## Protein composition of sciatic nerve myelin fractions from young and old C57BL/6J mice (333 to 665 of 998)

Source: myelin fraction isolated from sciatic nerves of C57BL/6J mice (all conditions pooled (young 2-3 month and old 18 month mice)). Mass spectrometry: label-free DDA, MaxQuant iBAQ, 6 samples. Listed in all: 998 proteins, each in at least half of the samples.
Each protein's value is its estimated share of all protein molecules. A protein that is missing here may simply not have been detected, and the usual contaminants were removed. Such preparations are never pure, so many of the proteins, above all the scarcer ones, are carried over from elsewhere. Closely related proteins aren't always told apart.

Chmp4b [Q9D8B3]: 95 ppm, annotated in: cytoplasm and cytosol; Capg [P24452]: 95 ppm, annotated in: nucleus and cytoplasm; Ndufa10 [Q99LC3]: 94 ppm, annotated in: mitochondrion; Ckmt1 [P30275]: 94 ppm, annotated in: mitochondrion; Ftl1 [P29391]: 94 ppm, annotated in: cytoplasm and cytoplasmic vesicle; Cd82 [P40237]: 94 ppm, annotated in: cell membrane and cytoplasmic vesicle; Dld [O08749]: 94 ppm, annotated in: mitochondrion and nucleus; Park7 [Q99LX0]: 94 ppm, detected in 5 of 6, annotated in: cell membrane and cytoplasm; Pdia3 [P27773]: 93 ppm, annotated in: endoplasmic reticulum and melanosome; Flnb [Q80X90]: 92 ppm, annotated in: cytoplasm and cell cortex; Prdx5 [P99029]: 92 ppm, annotated in: mitochondrion and cytoplasm; Slc16a1 [P53986]: 92 ppm, annotated in: cell membrane and basolateral cell membrane; Ndufa12 [Q7TMF3]: 92 ppm, annotated in: mitochondrion; Endod1 [Q8C522]: 92 ppm, annotated in: secreted; Ppib [P24369]: 91 ppm, annotated in: endoplasmic reticulum and melanosome; Fabp4 [P04117]: 89 ppm, annotated in: cytoplasm and nucleus; Atp1a2 [Q6PIE5]: 89 ppm, annotated in: membrane and cell membrane; Flot2 [Q60634]: 89 ppm, annotated in: cell membrane and membrane; Mtarc2 [Q922Q1]: 89 ppm, annotated in: mitochondrion and peroxisome; Hk1 [P17710]: 88 ppm, annotated in: mitochondrion and cytoplasm; Ehd1 [Q9WVK4]: 87 ppm, annotated in: recycling endosome membrane and early endosome membrane; Cat [P24270]: 86 ppm, annotated in: peroxisome; Cav2 [Q9WVC3]: 86 ppm, annotated in: nucleus and cytoplasm; Got1 [P05201]: 85 ppm, annotated in: cytoplasm; Mobp [Q9D2P8]: 84 ppm, detected in 5 of 6, annotated in: cytoplasm and perinuclear region; Myo1b [P46735]: 84 ppm; Cavin3 [Q91VJ2]: 84 ppm, annotated in: cytoplasm and cytosol.
Rab14 [Q91V41]: 84 ppm, annotated in: recycling endosome and early endosome membrane; Fgf1 [P61148]: 84 ppm, annotated in: secreted and cytoplasm; Sypl1 [O09117]: 83 ppm, detected in 5 of 6, annotated in: cytoplasmic vesicle membrane and melanosome; Prdx6 [O08709]: 83 ppm, annotated in: cytoplasm and lysosome; Ak1 [Q9R0Y5]: 83 ppm, annotated in: cytoplasm; Capzb [P47757]: 83 ppm, annotated in: cytoplasm and cytoskeleton; Gstm1 [P10649]: 82 ppm, annotated in: cytoplasm; Tjp2 [Q9Z0U1]: 82 ppm, annotated in: cell junction and adherens junction; Dlst [Q9D2G2]: 82 ppm, annotated in: mitochondrion and nucleus; Arpc4 [P59999]: 81 ppm, annotated in: cytoplasm and cytoskeleton; Bcam [Q9R069]: 81 ppm, annotated in: cell membrane; Plaat3 [Q8R3U1]: 81 ppm, annotated in: cell membrane and cytoplasm; Tagln2 [Q9WVA4]: 80 ppm; Maoa [Q64133]: 79 ppm, annotated in: mitochondrion; Phgdh [Q61753]: 79 ppm; Csrp1 [P97315]: 79 ppm, annotated in: nucleus; Gpi [P06745]: 78 ppm, annotated in: cytoplasm and secreted; Gdi1 [P50396]: 78 ppm, annotated in: cytoplasm and Golgi; Bsg [P18572]: 78 ppm, annotated in: cell membrane and photoreceptor inner segment; Vapa [Q9WV55]: 77 ppm, annotated in: endoplasmic reticulum and cell membrane; Dstn [Q9R0P5]: 77 ppm; Ndufa6 [Q9CQZ5]: 77 ppm, annotated in: mitochondrion; Cltb [Q6IRU5]: 77 ppm, annotated in: cytoplasmic vesicle membrane and membrane; Chchd3 [Q9CRB9]: 76 ppm, detected in 5 of 6, annotated in: mitochondrion and cytoplasm; Ndufv1 [Q91YT0]: 76 ppm, detected in 5 of 6, annotated in: mitochondrion; Atp2b1 [G5E829]: 75 ppm, annotated in: cell membrane and basolateral cell membrane; Myadm [O35682]: 75 ppm, annotated in: membrane.
Hsp90b1 [P08113]: 74 ppm, annotated in: endoplasmic reticulum and sarcoplasmic reticulum lumen; Rras [P10833]: 74 ppm, annotated in: cell membrane; Add1 [Q9QYC0]: 74 ppm, annotated in: cytoplasm and cytoskeleton; Dynlrb1 [P62627]: 74 ppm, detected in 5 of 6, annotated in: cytoplasm and cytoskeleton; Septin9 [Q80UG5]: 73 ppm, annotated in: cytoplasm and cytoskeleton; Capn2 [O08529]: 72 ppm, annotated in: cytoplasm and cell membrane; Cntn1 [P12960]: 72 ppm, annotated in: cell membrane; Napa [Q9DB05]: 71 ppm, annotated in: cell membrane; Cdh1 [P09803]: 71 ppm, annotated in: cell junction and adherens junction; Dync1h1 [Q9JHU4]: 71 ppm, annotated in: cytoplasm and cytoskeleton; Dpysl3 [Q62188]: 70 ppm, annotated in: cytoplasm and cell projection; Rpl7a [P12970]: 70 ppm, detected in 5 of 6, annotated in: cytoplasm; Arpc3 [Q9JM76]: 69 ppm, annotated in: cytoplasm and cytoskeleton; Ogdh [Q60597]: 69 ppm, annotated in: mitochondrion and nucleus; Crip2 [Q9DCT8]: 69 ppm; Rab5a [Q9CQD1]: 69 ppm, annotated in: cell membrane and early endosome membrane; Apoo [Q9DCZ4]: 69 ppm, detected in 5 of 6, annotated in: mitochondrion and endoplasmic reticulum; Prdx3 [P20108]: 69 ppm, annotated in: mitochondrion and cytoplasm; Kcnab2 [P62482]: 68 ppm, annotated in: cytoplasm and membrane; Mgst3 [Q9CPU4]: 68 ppm, detected in 5 of 6, annotated in: mitochondrion; S100a4 [P07091]: 68 ppm, detected in 3 of 6, annotated in: secreted and nucleus; Gpm6a [P35802]: 67 ppm, annotated in: cell membrane and cell projection; Ogn [Q62000]: 67 ppm, annotated in: secreted and extracellular space; Acly [Q91V92]: 67 ppm, annotated in: cytoplasm and cytosol; Plscr3 [Q9JIZ9]: 65 ppm, annotated in: mitochondrion and nucleus; Rab1b [Q9D1G1]: 65 ppm, annotated in: cytoplasm and membrane; Rtn4 [Q99P72]: 65 ppm, annotated in: endoplasmic reticulum and cell membrane.
Myh8 [P13542]: 64 ppm, annotated in: cytoplasm and myofibril; Ctnnd1 [P30999]: 62 ppm, annotated in: cell junction and adherens junction; Gna13 [P27601]: 62 ppm, annotated in: membrane and melanosome; Niban2 [Q8R1F1]: 62 ppm, annotated in: cytoplasm and cytosol; Ndufv2 [Q9D6J6]: 61 ppm, annotated in: mitochondrion; Rhog [P84096]: 61 ppm, annotated in: cell membrane; Etfb [Q9DCW4]: 61 ppm, annotated in: mitochondrion; Camk2g [Q923T9]: 61 ppm, annotated in: sarcoplasmic reticulum membrane; Aldh6a1 [Q9EQ20]: 61 ppm, annotated in: mitochondrion; Ndufs8 [Q8K3J1]: 61 ppm, annotated in: mitochondrion; Ndufb5 [Q9CQH3]: 60 ppm, annotated in: mitochondrion; Cfl2 [P45591]: 60 ppm, detected in 5 of 6, annotated in: nucleus and cytoplasm; Ptma [P26350]: 60 ppm, annotated in: nucleus; Ndufb8 [Q9D6J5]: 60 ppm, detected in 4 of 6, annotated in: mitochondrion; Ran [P62827]: 59 ppm, annotated in: nucleus and cytoplasm; Vapb [Q9QY76]: 59 ppm, annotated in: endoplasmic reticulum; Fgg [Q8VCM7]: 59 ppm, annotated in: secreted; Tecr [Q9CY27]: 58 ppm, annotated in: endoplasmic reticulum; Capns1 [O88456]: 57 ppm, detected in 5 of 6, annotated in: cytoplasm and cell membrane; Nsf [P46460]: 57 ppm, annotated in: cytoplasm; Tspo [P50637]: 56 ppm, detected in 5 of 6, annotated in: mitochondrion and membrane; Pgrmc1 [O55022]: 56 ppm, detected in 5 of 6, annotated in: microsome membrane and endoplasmic reticulum; Arf4 [P61750]: 56 ppm, annotated in: Golgi and membrane; Rpn2 [Q9DBG6]: 55 ppm, annotated in: endoplasmic reticulum; Hspa9 [P38647]: 55 ppm, annotated in: mitochondrion and nucleus; Pcmt1 [P23506]: 54 ppm, annotated in: cytoplasm and cytosol; Lamb2 [Q61292]: 53 ppm, annotated in: secreted and extracellular space.
Sft2d2 [Q8VD57]: 53 ppm, detected in 4 of 6, annotated in: membrane; Fbxo2 [Q80UW2]: 53 ppm, annotated in: cytoplasm and microsome membrane; Sgcb [P82349]: 52 ppm, annotated in: cell membrane and sarcolemma; Ndufa3 [Q9CQ91]: 51 ppm, detected in 5 of 6, annotated in: mitochondrion; Fscn1 [Q61553]: 51 ppm, annotated in: cytoplasm and cytosol; Uqcrfs1 [Q9CR68]: 51 ppm, detected in 5 of 6, annotated in: mitochondrion; Lama2 [Q60675]: 51 ppm, annotated in: secreted and extracellular space; Pygb [Q8CI94]: 51 ppm; Slc12a2 [P55012]: 50 ppm, annotated in: basolateral cell membrane; Dnajc5 [P60904]: 50 ppm, detected in 5 of 6, annotated in: cytoplasm and cytosol; Septin8 [Q8CHH9]: 50 ppm, annotated in: cytoplasm and cytoskeleton; Cnrip1 [Q5M8N0]: 50 ppm; Lrrc57 [Q9D1G5]: 50 ppm, annotated in: membrane; Rps13 [P62301]: 50 ppm, annotated in: cytoplasm and nucleus; Calhm5 [Q8R100]: 50 ppm, annotated in: membrane; Acadvl [P50544]: 49 ppm, annotated in: mitochondrion; St13 [Q99L47]: 49 ppm, annotated in: cytoplasm; Cpne6 [Q9Z140]: 48 ppm, annotated in: cytoplasm and cell membrane; Fkbp2 [P45878]: 48 ppm, detected in 5 of 6, annotated in: endoplasmic reticulum; Anxa4 [P97429]: 48 ppm, annotated in: zymogen granule membrane; Ppp2r1a [Q76MZ3]: 48 ppm, annotated in: cytoplasm and nucleus; Actr1a/Actr1b [P61164]: 47 ppm, annotated in: cytoplasm and cytoskeleton; Arpc2 [Q9CVB6]: 47 ppm, annotated in: cytoplasm and cytoskeleton; Hint1 [P70349]: 46 ppm, detected in 5 of 6, annotated in: cytoplasm and nucleus; Tagln [P37804]: 45 ppm, annotated in: cytoplasm; Fh [P97807]: 45 ppm, annotated in: mitochondrion and cytoplasm; Dctn2 [Q99KJ8]: 45 ppm, detected in 5 of 6, annotated in: cytoplasm and cytoskeleton.
Ndufb7 [Q9CR61]: 45 ppm, detected in 5 of 6, annotated in: mitochondrion; Rps18 [P62270]: 44 ppm, detected in 5 of 6, annotated in: cytoplasm; Cd36 [Q08857]: 44 ppm, annotated in: cell membrane and apical cell membrane; Rps26 [P62855]: 44 ppm, detected in 5 of 6, annotated in: cytoplasm and cytosol; Atp6v1g1 [Q9CR51]: 44 ppm, detected in 5 of 6, annotated in: apical cell membrane; Vcl [Q64727]: 43 ppm, annotated in: cell membrane and cell junction; Gnai3 [Q9DC51]: 43 ppm, detected in 5 of 6, annotated in: cytoplasm and cell membrane; Sucla2 [Q9Z2I9]: 43 ppm, annotated in: mitochondrion; Ap2s1 [P62743]: 42 ppm, detected in 5 of 6, annotated in: cell membrane and membrane; Prkca [P20444]: 42 ppm, annotated in: cytoplasm and cell membrane; Rpn1 [Q91YQ5]: 42 ppm, detected in 5 of 6, annotated in: endoplasmic reticulum; Myh14 [Q6URW6]: 42 ppm; Ncam1 [P13595]: 41 ppm, annotated in: cell membrane; Etfdh [Q921G7]: 41 ppm, annotated in: mitochondrion; Pfkm [P47857]: 40 ppm, annotated in: cytoplasm and cell projection; Mtnd4 [P03911]: 40 ppm, detected in 5 of 6, annotated in: mitochondrion; Mme [Q61391]: 40 ppm, annotated in: cell membrane; Ptges3 [Q9R0Q7]: 40 ppm, annotated in: cytoplasm; Decr1 [Q9CQ62]: 40 ppm, annotated in: mitochondrion; Fgb [Q8K0E8]: 40 ppm, annotated in: secreted; Eno3 [P21550]: 39 ppm, detected in 4 of 6, annotated in: cytoplasm; Hsd17b10 [O08756]: 39 ppm, detected in 5 of 6, annotated in: mitochondrion; Psap [Q61207]: 39 ppm, annotated in: secreted and lysosome; Glod4 [Q9CPV4]: 39 ppm, annotated in: mitochondrion; Hspg2 [Q05793]: 39 ppm, annotated in: secreted and extracellular space; Stx12 [Q9ER00]: 38 ppm, annotated in: endosome membrane and Golgi; Atp6v1e1 [P50518]: 38 ppm, detected in 5 of 6, annotated in: apical cell membrane and cytoplasmic vesicle.
Hpcal1 [P62748]: 38 ppm, annotated in: membrane; Serpina1d [Q00897]: 38 ppm, annotated in: secreted; Gpx4 [O70325]: 38 ppm, detected in 5 of 6, annotated in: mitochondrion and cytoplasm; Ndufs7 [Q9DC70]: 38 ppm, annotated in: mitochondrion; Ephx1 [Q9D379]: 38 ppm, annotated in: microsome membrane and endoplasmic reticulum; Tagln3 [Q9R1Q8]: 38 ppm, detected in 5 of 6; Tpm4 [Q6IRU2]: 37 ppm, annotated in: cytoplasm and cytoskeleton; Psma5 [Q9Z2U1]: 37 ppm, annotated in: cytoplasm and nucleus; P4hb [P09103]: 37 ppm, annotated in: endoplasmic reticulum and melanosome; Tmed10 [Q9D1D4]: 37 ppm, detected in 5 of 6, annotated in: endoplasmic reticulum and Golgi; Aoc3 [O70423]: 36 ppm, annotated in: cell membrane; Hnrnpk [P61979]: 36 ppm, annotated in: cytoplasm and nucleus; Psma7/Psma8 [Q9Z2U0]: 36 ppm, annotated in: cytoplasm and nucleus; Apoa4 [P06728]: 36 ppm, detected in 4 of 6, annotated in: secreted; Fasn [P19096]: 36 ppm, annotated in: cytoplasm and melanosome; Myl9 [Q9CQ19]: 36 ppm, detected in 5 of 6, annotated in: cytoplasm and cytoskeleton; Lamb1 [P02469]: 36 ppm, annotated in: secreted and extracellular space; Banf1 [O54962]: 35 ppm, detected in 5 of 6, annotated in: nucleus and chromosome; Tufm [Q8BFR5]: 35 ppm, annotated in: mitochondrion; Echs1 [Q8BH95]: 35 ppm, detected in 4 of 6, annotated in: mitochondrion; Epb41 [P48193]: 34 ppm, annotated in: nucleus and cytoplasm; Ap2b1 [Q9DBG3]: 34 ppm, annotated in: cell membrane and membrane; Atp6v1a [P50516]: 34 ppm, annotated in: cytoplasm and cytosol; Atp2b2 [Q9R0K7]: 34 ppm, annotated in: cell membrane and apical cell membrane; Sptb [P15508]: 33 ppm, annotated in: cytoplasm and cytoskeleton; Sgce [O70258]: 33 ppm, annotated in: cell membrane and sarcolemma; Mpc2 [Q9D023]: 33 ppm, detected in 4 of 6, annotated in: mitochondrion.
Rab8b [P61028]: 33 ppm, annotated in: cell membrane and cytoplasmic vesicle; Nptn [P97300]: 32 ppm, annotated in: cell membrane and postsynaptic density; Cntnap1 [O54991]: 32 ppm, annotated in: membrane and cell junction; Ube2v1/Ube2v2 [Q9CZY3]: 32 ppm, detected in 5 of 6, annotated in: nucleus; Col4a2 [P08122]: 32 ppm, annotated in: secreted and extracellular space; Stip1 [Q60864]: 32 ppm, annotated in: cytoplasm and nucleus; Arf5 [P84084]: 32 ppm, detected in 5 of 6, annotated in: Golgi and cytoplasm; Macroh2a1 [Q9QZQ8]: 32 ppm, detected in 5 of 6, annotated in: nucleus and chromosome; Tmod2 [Q9JKK7]: 32 ppm, annotated in: cytoplasm and cytoskeleton; Kpnb1 [P70168]: 31 ppm, annotated in: cytoplasm and nucleus; Scrn1 [Q9CZC8]: 31 ppm, annotated in: cytoplasm; Myoz1 [Q9JK37]: 31 ppm, detected in 4 of 6, annotated in: nucleus and cell projection; Samm50 [Q8BGH2]: 31 ppm, annotated in: mitochondrion and cytoplasm; Erlin2 [Q8BFZ9]: 31 ppm, annotated in: endoplasmic reticulum; Rpl4 [Q9D8E6]: 31 ppm, detected in 5 of 6, annotated in: cytoplasm; Nap1l4 [Q78ZA7]: 31 ppm, annotated in: nucleus and cytoplasm; Paics [Q9DCL9]: 31 ppm; Rplp0 [P14869]: 31 ppm, detected in 5 of 6, annotated in: nucleus and cytoplasm; Chmp6 [P0C0A3]: 30 ppm, annotated in: endomembrane system and endosome membrane; Ighm [P01872]: 30 ppm, detected in 4 of 6, annotated in: secreted and cell membrane; Rtn1 [Q8K0T0]: 30 ppm, annotated in: endoplasmic reticulum and Golgi; Fmnl2 [A2APV2]: 30 ppm; Ugt8 [Q64676]: 30 ppm, detected in 4 of 6, annotated in: membrane and endoplasmic reticulum; Emp2 [O88662]: 29 ppm, detected in 5 of 6, annotated in: Golgi and cell membrane; Nap1l1 [P28656]: 29 ppm, detected in 5 of 6, annotated in: nucleus and cytoplasm; Acadm [P45952]: 29 ppm, annotated in: mitochondrion; Tln1 [P26039]: 29 ppm, annotated in: cell projection and ruffle membrane.
Akap12 [Q9WTQ5]: 29 ppm, annotated in: cytoplasm and cytoskeleton; Ndufb11 [O09111]: 29 ppm, detected in 4 of 6, annotated in: mitochondrion; Dync1i2 [O88487]: 29 ppm, annotated in: cytoplasm and cytoskeleton; Anxa1 [P10107]: 29 ppm, annotated in: nucleus and cytoplasm; Idh3g [P70404]: 29 ppm, detected in 5 of 6, annotated in: mitochondrion; Rps16 [P14131]: 29 ppm, annotated in: cytoplasm and nucleus; Cd200 [O54901]: 29 ppm, detected in 5 of 6, annotated in: cell membrane; Col15a1 [O35206]: 29 ppm, annotated in: secreted and extracellular space; Ap2m1 [P84091]: 28 ppm, annotated in: cell membrane and membrane; Capza1 [P47753]: 28 ppm, detected in 5 of 6, annotated in: cytoplasm and cytoskeleton; Mlec [Q6ZQI3]: 28 ppm, annotated in: endoplasmic reticulum; Esd [Q9R0P3]: 28 ppm, annotated in: cytoplasm and cytoplasmic vesicle; Rpl28 [P41105]: 28 ppm, detected in 5 of 6, annotated in: cytoplasm; Myh10 [Q61879]: 28 ppm, annotated in: cell projection and lamellipodium; Ivd [Q9JHI5]: 28 ppm, annotated in: mitochondrion; Hsd17b11 [Q9EQ06]: 27 ppm, annotated in: endoplasmic reticulum and lipid droplet; Ces1d [Q8VCT4]: 27 ppm, annotated in: endoplasmic reticulum and cytoplasm; Serpinh1 [P19324]: 27 ppm, annotated in: endoplasmic reticulum; Fga [E9PV24]: 27 ppm, annotated in: secreted; Eef2 [P58252]: 27 ppm, annotated in: cytoplasm and nucleus; Esyt1 [Q3U7R1]: 27 ppm, annotated in: endoplasmic reticulum and cell membrane; Rab3a [P63011]: 27 ppm, detected in 5 of 6, annotated in: cytoplasm and cytosol; Eif4a2 [P10630]: 27 ppm; Rtn2 [O70622]: 27 ppm, detected in 4 of 6, annotated in: endoplasmic reticulum and sarcoplasmic reticulum membrane; Acsl1 [P41216]: 27 ppm, annotated in: mitochondrion and peroxisome; Apod [P51910]: 27 ppm, annotated in: secreted; P2rx7 [Q9Z1M0]: 26 ppm, annotated in: cell membrane.
Prxl2a [Q9CYH2]: 26 ppm, annotated in: cytoplasm and secreted; Aldh1a1 [P24549]: 26 ppm, annotated in: cytoplasm and cytosol; Cct6a [P80317]: 26 ppm, annotated in: cytoplasm; Add3 [Q9QYB5]: 26 ppm, annotated in: cytoplasm and cytoskeleton; Tmod1 [P49813]: 25 ppm, annotated in: cytoplasm and cytoskeleton; Ahsa1 [Q8BK64]: 25 ppm, detected in 5 of 6, annotated in: cytoplasm and cytosol; Sh3bgrl [Q9JJU8]: 25 ppm, detected in 5 of 6, annotated in: cytoplasm and cytosol; Dhh [Q61488]: 25 ppm, annotated in: cell membrane and endoplasmic reticulum; Ppp3ca [P63328]: 25 ppm, detected in 5 of 6, annotated in: cytoplasm and cell membrane; Wdr1 [O88342]: 25 ppm, detected in 5 of 6, annotated in: cytoplasm and cytoskeleton; Acot7 [Q91V12]: 25 ppm, annotated in: cytoplasm and cytosol; Nid2 [O88322]: 24 ppm, annotated in: secreted and extracellular space; Dnm1 [P39053]: 24 ppm, detected in 5 of 6, annotated in: cell membrane and membrane; Actn4 [P57780]: 24 ppm, annotated in: nucleus and cytoplasm; Slc7a5 [Q9Z127]: 24 ppm, annotated in: apical cell membrane and cell membrane; Ndufs2 [Q91WD5]: 24 ppm, detected in 5 of 6, annotated in: mitochondrion; Vwa1 [Q8R2Z5]: 24 ppm, detected in 4 of 6, annotated in: secreted and extracellular space; Mras [O08989]: 24 ppm, annotated in: cell membrane; Actr3 [Q99JY9]: 24 ppm, detected in 5 of 6, annotated in: cytoplasm and cytoskeleton; Sdhc [Q9CZB0]: 24 ppm, annotated in: mitochondrion; Mapre1 [Q61166]: 23 ppm, detected in 5 of 6, annotated in: cytoplasm and cytoskeleton; Napg [Q9CWZ7]: 23 ppm, annotated in: membrane and Golgi; Hadh [Q61425]: 23 ppm, annotated in: mitochondrion and nucleus; Sbspon [Q3UPR9]: 23 ppm, annotated in: secreted and extracellular space; Fabp5 [Q05816]: 23 ppm, detected in 5 of 6, annotated in: cytoplasm and nucleus; Rtn3 [Q9ES97]: 23 ppm, annotated in: endoplasmic reticulum and Golgi; Arpc1b [Q9WV32]: 23 ppm, annotated in: cytoplasm and cytoskeleton.
Rpl8 [P62918]: 23 ppm, detected in 4 of 6, annotated in: cytoplasm; Hepacam [Q640R3]: 23 ppm, annotated in: cytoplasm and cell membrane; Cct2 [P80314]: 22 ppm, annotated in: cytoplasm; Picalm [Q7M6Y3]: 22 ppm, annotated in: cell membrane and membrane; Camk2d [Q6PHZ2]: 22 ppm, annotated in: cell membrane and sarcolemma; Scp2 [P32020]: 22 ppm, annotated in: cytoplasm and peroxisome; Cct5 [P80316]: 22 ppm, annotated in: cytoplasm and cytoskeleton; Lama4 [P97927]: 21 ppm, annotated in: secreted and extracellular space; Adam10 [O35598]: 21 ppm, annotated in: cell membrane and Golgi; Kcna2 [P63141]: 21 ppm, annotated in: cell membrane and membrane; Glrx3 [Q9CQM9]: 21 ppm, detected in 5 of 6, annotated in: cytoplasm and cytosol; Idh2 [P54071]: 21 ppm, annotated in: mitochondrion; Mtx2 [O88441]: 21 ppm, detected in 4 of 6, annotated in: mitochondrion; Uba1 [Q02053]: 21 ppm, annotated in: cytoplasm and mitochondrion; Chp1 [P61022]: 21 ppm, annotated in: nucleus and cytoplasm; Ndufc2 [Q9CQ54]: 21 ppm, detected in 3 of 6, annotated in: mitochondrion; Snap23 [O09044]: 21 ppm, detected in 5 of 6, annotated in: cell membrane and synapse; Pfkp [Q9WUA3]: 21 ppm, annotated in: cytoplasm; Myh11 [O08638]: 20 ppm, annotated in: melanosome and cytoplasm; Ctsd [P18242]: 20 ppm, detected in 4 of 6, annotated in: lysosome and melanosome; Cct4 [P80315]: 20 ppm, annotated in: cytoplasm and melanosome; Hibadh [Q99L13]: 20 ppm, detected in 4 of 6, annotated in: mitochondrion; Aifm1 [Q9Z0X1]: 20 ppm, annotated in: mitochondrion and cytoplasm; Ahcy [P50247]: 20 ppm, annotated in: cytoplasm and melanosome; Ube2l3 [P68037]: 20 ppm, detected in 4 of 6, annotated in: nucleus and cytoplasm; Cyrib [Q921M7]: 20 ppm, detected in 5 of 6, annotated in: membrane and mitochondrion; Cyb5r1 [Q9DB73]: 20 ppm, detected in 5 of 6, annotated in: membrane.
Vwa5a [Q99KC8]: 20 ppm, detected in 5 of 6; Hacd3 [Q8K2C9]: 20 ppm, annotated in: endoplasmic reticulum; Rufy3 [Q9D394]: 20 ppm, annotated in: cytoplasm and endomembrane system; Rps2 [P25444]: 20 ppm, detected in 4 of 6, annotated in: cytoplasm and nucleus; Eci1 [P42125]: 20 ppm, annotated in: mitochondrion; Atp6v1b2 [P62814]: 20 ppm, detected in 5 of 6, annotated in: apical cell membrane and melanosome; Ctnna1 [P26231]: 20 ppm, annotated in: cytoplasm and cytoskeleton; Rpl6 [P47911]: 19 ppm, detected in 5 of 6, annotated in: cytoplasm and cytosol; Ndufb6 [Q3UIU2]: 19 ppm, detected in 4 of 6, annotated in: mitochondrion; Fbn1 [Q61554]: 19 ppm, annotated in: secreted and extracellular space; Tpd52 [Q62393]: 19 ppm, detected in 4 of 6; Myh3 [P13541]: 19 ppm, detected in 3 of 6, annotated in: cytoplasm and myofibril; Dpep1 [P31428]: 19 ppm, annotated in: apical cell membrane and cell projection; Lmnb1 [P14733]: 19 ppm, annotated in: nucleus; Tmed2 [Q9R0Q3]: 19 ppm, detected in 5 of 6, annotated in: cytoplasmic vesicle membrane and cytoplasmic vesicle; Pitpna [P53810]: 19 ppm, detected in 5 of 6, annotated in: cytoplasm and nucleus; Pdcd6ip [Q9WU78]: 19 ppm, annotated in: cytoplasm and cytosol; Ykt6 [Q9CQW1]: 19 ppm, detected in 5 of 6, annotated in: cytoplasm and cytosol; Spta1 [P08032]: 19 ppm, annotated in: cytoplasm and cytoskeleton; Myh1 [Q5SX40]: 18 ppm, detected in 5 of 6, annotated in: cytoplasm and myofibril; Snca [O55042]: 18 ppm, detected in 3 of 6, annotated in: cytoplasm and membrane; Itgb1 [P09055]: 18 ppm, annotated in: cell membrane and cell projection; Cplx1 [P63040]: 18 ppm, detected in 4 of 6, annotated in: cytoplasm and cytosol; Rpl7 [P14148]: 18 ppm, detected in 4 of 6, annotated in: cytoplasm; Psmb6 [Q60692]: 18 ppm, detected in 5 of 6, annotated in: cytoplasm and nucleus; Ckap4 [Q8BMK4]: 18 ppm, annotated in: endoplasmic reticulum and cell membrane; Capn5 [O08688]: 18 ppm.
Prps1/Prps2 [Q9D7G0]: 17 ppm; Map6 [Q7TSJ2]: 17 ppm, annotated in: cytoplasm and cytoskeleton; Napb [P28663]: 17 ppm, annotated in: membrane; Scarb2 [O35114]: 17 ppm, annotated in: lysosome; Mybpc2 [Q5XKE0]: 17 ppm, detected in 3 of 6; Avil [O88398]: 17 ppm, annotated in: cytoplasm and cytoskeleton; Gatd3 [Q9D172]: 17 ppm, detected in 4 of 6, annotated in: mitochondrion; Rps7 [P62082]: 17 ppm, detected in 4 of 6, annotated in: cytoplasm and cytoskeleton; Lamp1 [P11438]: 17 ppm, annotated in: lysosome and endosome membrane.